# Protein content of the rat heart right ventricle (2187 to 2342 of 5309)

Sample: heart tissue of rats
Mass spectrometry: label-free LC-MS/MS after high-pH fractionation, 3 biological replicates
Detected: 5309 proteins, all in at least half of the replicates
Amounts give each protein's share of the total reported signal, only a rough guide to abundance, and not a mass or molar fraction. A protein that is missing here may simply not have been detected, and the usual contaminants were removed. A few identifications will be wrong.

| rank | symbol | accession | name | abundance (ppm) | seen in |
| --- | --- | --- | --- | --- | --- |
| 2187 | Mrrf | Q5RKI9 | Ribosome-recycling factor, mitochondrial | 23 | 3/3 |
| 2188 | Nudt3 | ENSRNOP00000000581 | nudix (nucleoside diphosphate linked moiety X)-type motif 3 | 23 | 3/3 |
| 2189 | Lmo7 | ENSRNOP00000036805 | LIM domain 7 | 23 | 3/3 |
| 2190 | RGD1311345 | ENSRNOP00000057961 | similar to CG9752-PA | 23 | 3/3 |
| 2191 | Akt2 | ENSRNOP00000025303 | v-akt murine thymoma viral oncogene homolog 2 | 23 | 3/3 |
| 2192 | Cacnb2 | ENSRNOP00000037354 | calcium channel, voltage-dependent, beta 2 subunit | 23 | 3/3 |
| 2193 | Gpld1 | ENSRNOP00000024196 | glycosylphosphatidylinositol specific phospholipase D1 | 23 | 3/3 |
| 2194 | Mecp2 | ENSRNOP00000053166 | methyl CpG binding protein 2 | 23 | 3/3 |
| 2195 | Ghitm | ENSRNOP00000018723 | growth hormone inducible transmembrane protein | 23 | 3/3 |
| 2196 | Ilf2 | ENSRNOP00000045539 | interleukin enhancer binding factor 2 | 23 | 3/3 |
| 2197 | Clec3b | ENSRNOP00000006055 | tetranectin-like | 23 | 3/3 |
| 2198 | Uap1 | ENSRNOP00000055358 | UDP-N-acteylglucosamine pyrophosphorylase 1 | 23 | 3/3 |
| 2199 | Galm | ENSRNOP00000009221 | galactose mutarotase (aldose 1-epimerase) | 23 | 3/3 |
| 2200 | Ppp2r5d | ENSRNOP00000022862 | protein phosphatase 2, regulatory subunit B, delta | 23 | 3/3 |
| 2201 | Fmc1 | Q4G012 | Protein FMC1 homolog | 23 | 3/3 |
| 2202 | Bnip1 | ENSRNOP00000028173 | BCL2/adenovirus E1B interacting protein 1 | 23 | 3/3 |
| 2203 | Nfib | ENSRNOP00000060839 | nuclear factor I/B | 22 | 3/3 |
| 2204 | Gnao1 | P59215 | Guanine nucleotide-binding protein G(o) subunit alpha | 22 | 3/3 |
| 2205 | Ube3a | ENSRNOP00000021366 | ubiquitin protein ligase E3A | 22 | 3/3 |
| 2206 | Snrpa | ENSRNOP00000002053 | small nuclear ribonucleoprotein polypeptide A | 22 | 3/3 |
| 2207 | Gcat | ENSRNOP00000014173 | glycine C-acetyltransferase (2-amino-3-ketobutyrate-coenzyme A ligase) | 22 | 3/3 |
| 2208 | Pptc7 | ENSRNOP00000030546 | PTC7 protein phosphatase homolog (S. cerevisiae) | 22 | 3/3 |
| 2209 | Elp3 | ENSRNOP00000019262 | elongator acetyltransferase complex subunit 3 | 22 | 3/3 |
| 2210 | Hnrnph2 | Q6AY09 | Heterogeneous nuclear ribonucleoprotein H2 | 22 | 3/3 |
| 2211 | Dars2 | Q3KRD0 | Aspartate--tRNA ligase, mitochondrial | 22 | 3/3 |
| 2212 | Eif2b2 | ENSRNOP00000008730 | eukaryotic translation initiation factor 2B, subunit 2 beta | 22 | 3/3 |
| 2213 | Mak3 | ENSRNOP00000066920 | N-alpha-acetyltransferase 50-like | 22 | 3/3 |
| 2214 | Hnrnpul1 | ENSRNOP00000028100 | heterogeneous nuclear ribonucleoprotein U-like 1 | 22 | 3/3 |
| 2215 | Micu1 | ENSRNOP00000060514 | calcium binding atopy-related autoantigen 1 | 22 | 3/3 |
| 2216 | Gmds | ENSRNOP00000023691 | GDP-mannose 4, 6-dehydratase | 22 | 3/3 |
| 2217 | Mrpl21 | ENSRNOP00000018848 | mitochondrial ribosomal protein L21 | 22 | 3/3 |
| 2218 | Cav2 | ENSRNOP00000008722 | caveolin 2 | 22 | 3/3 |
| 2219 | Osbpl6 | ENSRNOP00000059467 | oxysterol binding protein-like 6 | 22 | 3/3 |
| 2220 | Mta2 | ENSRNOP00000027141 | metastasis associated 1 family, member 2 | 22 | 3/3 |
| 2221 | Ppox | ENSRNOP00000004896 | protoporphyrinogen oxidase | 22 | 3/3 |
| 2222 | Mrps6 | ENSRNOP00000002752 | mitochondrial ribosomal protein S6 | 22 | 3/3 |
| 2223 | Celf2 | ENSRNOP00000023436 | CUGBP, Elav-like family member 2 | 22 | 3/3 |
| 2224 | Dctn4 | Q9QUR2 | Dynactin subunit 4 | 22 | 3/3 |
| 2225 | Pcm1 | ENSRNOP00000014202 | pericentriolar material 1 | 22 | 3/3 |
| 2226 | Pi4k2a | Q99M64 | Phosphatidylinositol 4-kinase type 2-alpha | 22 | 3/3 |
| 2227 | Rabep1 | ENSRNOP00000050017 | rabaptin, RAB GTPase binding effector protein 1 | 22 | 3/3 |
| 2228 | Tpmt | ENSRNOP00000022084 | thiopurine S-methyltransferase | 22 | 3/3 |
| 2229 | Brcc3 | B2RYM5 | Lys-63-specific deubiquitinase BRCC36 | 22 | 3/3 |
| 2230 | Mrps18b | ENSRNOP00000001058 | mitochondrial ribosomal protein S18B | 22 | 3/3 |
| 2231 | Tmem109 | ENSRNOP00000036054 | transmembrane protein 109 | 22 | 3/3 |
| 2232 | Mthfd1l | ENSRNOP00000026564 | methylenetetrahydrofolate dehydrogenase (NADP+ dependent) 1-like | 22 | 3/3 |
| 2233 | Pdzk1 | Q9JJ40 | Na(+)/H(+) exchange regulatory cofactor NHE-RF3 | 22 | 3/3 |
| 2234 | Pelo | ENSRNOP00000038406 | pelota homolog (Drosophila) | 22 | 3/3 |
| 2235 | Epn1 | ENSRNOP00000021286 | Epsin 1 | 22 | 3/3 |
| 2236 | Cd47 | ENSRNOP00000050938 | Cd47 molecule | 22 | 3/3 |
| 2237 | Agfg1 | ENSRNOP00000021309 | ArfGAP with FG repeats 1 | 22 | 3/3 |
| 2238 | Rap1b | ENSRNOP00000009511 | RAP1B, member of RAS oncogene family | 22 | 3/3 |
| 2239 | Tgfb1i1 | ENSRNOP00000051863 | transforming growth factor beta 1 induced transcript 1 | 22 | 3/3 |
| 2240 | Rnf7 | ENSRNOP00000015821 | ring finger protein 7 | 22 | 3/3 |
| 2241 | Snx6 | ENSRNOP00000007300 | sorting nexin 6 | 21 | 3/3 |
| 2242 | Uaca | ENSRNOP00000017233 | uveal autoantigen with coiled-coil domains and ankyrin repeats | 21 | 3/3 |
| 2243 | Fbxw5 | ENSRNOP00000049492 | F-box and WD repeat domain containing 5 | 21 | 3/3 |
| 2244 | Ist1 | ENSRNOP00000020365 | increased sodium tolerance 1 homolog (yeast) | 21 | 3/3 |
| 2245 | Cd151 | ENSRNOP00000066223 | CD151 antigen-like | 21 | 3/3 |
| 2246 | Ecm1 | ENSRNOP00000028740 | extracellular matrix protein 1 | 21 | 3/3 |
| 2247 | Rufy1 | ENSRNOP00000004740 | RUN and FYVE domain containing 1 | 21 | 3/3 |
| 2248 | Pcbd2 | ENSRNOP00000067457 | pterin 4 alpha carbinolamine dehydratase/dimerization cofactor of hepatocyte nuclear factor 1 alpha (TCF1) 2 | 21 | 3/3 |
| 2249 | Lrpap1 | Q99068 | Alpha-2-macroglobulin receptor-associated protein | 21 | 3/3 |
| 2250 | Nudt5 | ENSRNOP00000023893 | nudix (nucleoside diphosphate linked moiety X)-type motif 5 | 21 | 3/3 |
| 2251 | Mcm7 | ENSRNOP00000001825 | minichromosome maintenance complex component 7 | 21 | 3/3 |
| 2252 | Eps15 | ENSRNOP00000059209 | epidermal growth factor receptor pathway substrate 15 | 21 | 3/3 |
| 2253 | Tor1aip1 | Q5PQX1 | Torsin-1A-interacting protein 1 | 21 | 3/3 |
| 2254 | Ube2g1 | P62255 | Ubiquitin-conjugating enzyme E2 G1 | 21 | 3/3 |
| 2255 | Rbx1 | ENSRNOP00000025979 | ring-box 1, E3 ubiquitin protein ligase | 21 | 3/3 |
| 2256 | Rgs10 | P49806 | Regulator of G-protein signaling 10 | 21 | 3/3 |
| 2257 | Tnks1bp1 | ENSRNOP00000012209 | tankyrase 1 binding protein 1 | 21 | 3/3 |
| 2258 | Sh3gl1 | O35964 | Endophilin-A2 | 21 | 3/3 |
| 2259 | Mrps21 | ENSRNOP00000038594 | mitochondrial ribosomal protein S21 | 21 | 3/3 |
| 2260 | Vps25 | ENSRNOP00000044397 | vacuolar protein sorting 25 homolog (S. cerevisiae) (Vps25), mRNA | 21 | 3/3 |
| 2261 | Mtdh | ENSRNOP00000009989 | metadherin | 21 | 3/3 |
| 2262 | Usp4 | ENSRNOP00000066449 | ubiquitin specific peptidase 4 (proto-oncogene) | 21 | 3/3 |
| 2263 | Ncln | ENSRNOP00000007110 | nicalin | 21 | 3/3 |
| 2264 | Timm29 | ENSRNOP00000012270 | similar to hypothetical protein BC011833 | 21 | 3/3 |
| 2265 | Coa5 | ENSRNOP00000024366 | cytochrome C oxidase assembly factor 5 | 21 | 3/3 |
| 2266 | Sun2 | ENSRNOP00000044360 | Sad1 and UNC84 domain containing 2 | 21 | 3/3 |
| 2267 | Rab3a | ENSRNOP00000026392 | RAB3A, member RAS oncogene family | 21 | 3/3 |
| 2268 | Tatdn1 | ENSRNOP00000065137 | TatD DNase domain containing 1 | 21 | 3/3 |
| 2269 | Mrpl19 | ENSRNOP00000009308 | mitochondrial ribosomal protein L19 | 21 | 3/3 |
| 2270 | Twf1 | ENSRNOP00000030138 | twinfilin actin-binding protein 1 | 21 | 3/3 |
| 2271 | Sec16a | ENSRNOP00000060572 | SEC16 homolog A (S. cerevisiae) | 21 | 3/3 |
| 2272 | Sco2 | ENSRNOP00000060017 | SCO cytochrome oxidase deficient homolog 2 (yeast) | 21 | 3/3 |
| 2273 | Napg | ENSRNOP00000061787 | N-ethylmaleimide-sensitive factor attachment protein, gamma | 21 | 3/3 |
| 2274 | Mesdc2 | ENSRNOP00000052447 | mesoderm development candidate 2 | 21 | 3/3 |
| 2275 | Zc3h15 | Q6U6G5 | Zinc finger CCCH domain-containing protein 15 | 21 | 3/3 |
| 2276 | Lsm5 | ENSRNOP00000062832 | similar to LSM5 homolog, U6 small nuclear RNA associated | 21 | 3/3 |
| 2277 | Hacd1 | ENSRNOP00000059743 | protein tyrosine phosphatase-like (proline instead of catalytic arginine), member a | 21 | 3/3 |
| 2278 | Car14 | ENSRNOP00000025523 | carbonic anhydrase 14 | 21 | 3/3 |
| 2279 | ENSRNOG00000049814 | ENSRNOP00000060273 | RNA-binding protein 39-like | 21 | 3/3 |
| 2280 | Parp3 | ENSRNOP00000017224 | poly (ADP-ribose) polymerase family, member 3 | 21 | 3/3 |
| 2281 | Nt5c1a | ENSRNOP00000020524 | 5-nucleotidase, cytosolic IA | 21 | 3/3 |
| 2282 | Ppm1k | A6K136 | Protein phosphatase Mn(2+)-dependent 1K | 20 | 3/3 |
| 2283 | Aadat | ENSRNOP00000015974 | aminoadipate aminotransferase | 20 | 2/3 |
| 2284 | Tsta3 | ENSRNOP00000012306 | tissue specific transplantation antigen P35B | 20 | 3/3 |
| 2285 | Ppp2r5e | ENSRNOP00000006755 | protein phosphatase 2, regulatory subunit B, epsilon isoform | 20 | 3/3 |
| 2286 | Ubqln1 | ENSRNOP00000057944 | ubiquilin 1 | 20 | 3/3 |
| 2287 | Ranbp3 | ENSRNOP00000067560 | RAN binding protein 3 | 20 | 3/3 |
| 2288 | Pir | Q5M827 | Pirin | 20 | 3/3 |
| 2289 | Raph1 | ENSRNOP00000033491 | Ras association (RalGDS/AF-6) and pleckstrin homology domains 1 | 20 | 3/3 |
| 2290 | Eefsec | ENSRNOP00000017323 | eukaryotic elongation factor, selenocysteine-tRNA-specific | 20 | 3/3 |
| 2291 | Thnsl1 | ENSRNOP00000054444 | threonine synthase-like 1 (S. cerevisiae) | 20 | 3/3 |
| 2292 | Fdps | ENSRNOP00000031191 | farnesyl diphosphate synthase | 20 | 3/3 |
| 2293 | Sart3 | ENSRNOP00000000891 | squamous cell carcinoma antigen recognized by T-cells 3 | 20 | 3/3 |
| 2294 | Naa38 | ENSRNOP00000011456 | LSM8 homolog, U6 small nuclear RNA associated | 20 | 3/3 |
| 2295 | Nckap1 | ENSRNOP00000059233 | NCK-associated protein 1 | 20 | 3/3 |
| 2296 | Bdh2 | ENSRNOP00000019507 | 3-hydroxybutyrate dehydrogenase, type 2 | 20 | 3/3 |
| 2297 | RGD1307830 | ENSRNOP00000056732 | similar to cDNA sequence BC003331 | 20 | 3/3 |
| 2298 | Car3 | ENSRNOP00000014177 | carbonic anhydrase 3 | 20 | 3/3 |
| 2299 | Chmp4bl1 | ENSRNOP00000045686 | charged multivesicular body protein 4B | 20 | 3/3 |
| 2300 | Ythdf3 | ENSRNOP00000060081 | YTH domain family, member 3 | 20 | 3/3 |
| 2301 | Galk1 | ENSRNOP00000008525 | galactokinase 1 | 20 | 3/3 |
| 2302 | Qrsl1 | Q5FWT5 | Glutamyl-tRNA(Gln) amidotransferase subunit A, mitochondrial | 20 | 3/3 |
| 2303 | Sec24b | ENSRNOP00000037163 | SEC24 family member B | 20 | 3/3 |
| 2304 | LOC683897 | ENSRNOP00000065494 | similar to Protein C6orf203 | 20 | 3/3 |
| 2305 | Azgp1 | ENSRNOP00000001801 | alpha-2-glycoprotein 1, zinc-binding | 20 | 3/3 |
| 2306 | Rhot2 | Q7TSA0 | Mitochondrial Rho GTPase 2 | 20 | 3/3 |
| 2307 | S100a9 | ENSRNOP00000015351 | S100 calcium binding protein A9 | 20 | 3/3 |
| 2308 | Ergic1 | ENSRNOP00000005273 | endoplasmic reticulum-golgi intermediate compartment (ERGIC) 1 | 20 | 3/3 |
| 2309 | Rhoc | ENSRNOP00000017254 | ras homolog family member C | 20 | 3/3 |
| 2310 | Crppa | Q5S6T3 | D-ribitol-5-phosphate cytidylyltransferase | 20 | 3/3 |
| 2311 | Trdn | ENSRNOP00000041570 | triadin | 20 | 3/3 |
| 2312 | Nos3 | ENSRNOP00000013058 | nitric oxide synthase 3, endothelial cell | 20 | 3/3 |
| 2313 | Gpx6 | ENSRNOP00000055070 | glutathione peroxidase 6 | 20 | 3/3 |
| 2314 | Pisd | ENSRNOP00000024812 | phosphatidylserine decarboxylase | 20 | 3/3 |
| 2315 | Gstm5 | Q9Z1B2 | Glutathione S-transferase Mu 5 | 20 | 3/3 |
| 2316 | Gpc4 | ENSRNOP00000003282 | glypican 4 | 20 | 3/3 |
| 2317 | Nrbp1 | ENSRNOP00000067241 | nuclear receptor binding protein 1 | 20 | 3/3 |
| 2318 | Gtf2i | Q5U2Y1 | General transcription factor II-I | 20 | 3/3 |
| 2319 | Bola2 | ENSRNOP00000066485 | BolA-like protein 2-like | 20 | 3/3 |
| 2320 | Gpcpd1 | ENSRNOP00000028890 | glycerophosphocholine phosphodiesterase GDE1 homolog (S. cerevisiae) | 20 | 3/3 |
| 2321 | Hnrnpdl | Q3SWU3 | Heterogeneous nuclear ribonucleoprotein D-like | 20 | 3/3 |
| 2322 | Diablo | ENSRNOP00000046476 | diablo, IAP-binding mitochondrial protein | 20 | 3/3 |
| 2323 | Birc6 | ENSRNOP00000006830 | baculoviral IAP repeat-containing 6 | 20 | 3/3 |
| 2324 | Srrm2 | ENSRNOP00000006370 | serine/arginine repetitive matrix 2 | 20 | 3/3 |
| 2325 | Nudt19 | ENSRNOP00000017153 | nudix (nucleoside diphosphate linked moiety X)-type motif 19 | 20 | 3/3 |
| 2326 | Ostf1 | ENSRNOP00000016871 | osteoclast stimulating factor 1 | 20 | 3/3 |
| 2327 | Poglut3 | Q566E5 | Protein O-glucosyltransferase 3 | 20 | 3/3 |
| 2328 | Hspa12a | ENSRNOP00000024548 | heat shock protein 12A | 20 | 3/3 |
| 2329 | Mat2b | ENSRNOP00000004269 | methionine adenosyltransferase II, beta | 19 | 3/3 |
| 2330 | Gorasp2 | ENSRNOP00000036881 | golgi reassembly stacking protein 2 | 19 | 3/3 |
| 2331 | Dnajc3 | Q9R0T3 | DnaJ homolog subfamily C member 3 | 19 | 3/3 |
| 2332 | Snap23 | ENSRNOP00000064401 | synaptosomal-associated protein 23 | 19 | 3/3 |
| 2333 | Hspa4l | ENSRNOP00000015474 | heat shock protein 4-like | 19 | 3/3 |
| 2334 | Gcom1 | ENSRNOP00000023153 | myocardial zonula adherens protein | 19 | 3/3 |
| 2335 | Akr7a3 | ENSRNOP00000024160 | aldo-keto reductase family 7, member A3 (aflatoxin aldehyde reductase) | 19 | 3/3 |
| 2336 | Fam185a | ENSRNOP00000067845 | family with sequence similarity 185, member A | 19 | 3/3 |
| 2337 | Ttc1 | ENSRNOP00000005304 | tetratricopeptide repeat domain 1 | 19 | 3/3 |
| 2338 | Polr2g | P62489 | DNA-directed RNA polymerase II subunit RPB7 | 19 | 3/3 |
| 2339 | Snx9 | ENSRNOP00000066186 | sorting nexin 9 | 19 | 3/3 |
| 2340 | Apcs | ENSRNOP00000012092 | amyloid P component, serum | 19 | 3/3 |
| 2341 | Mrps17 | ENSRNOP00000001229 | mitochondrial ribosomal protein S17 | 19 | 3/3 |
| 2342 | Ttc19 | D4A6D7 | Tetratricopeptide repeat protein 19, mitochondrial | 19 | 3/3 |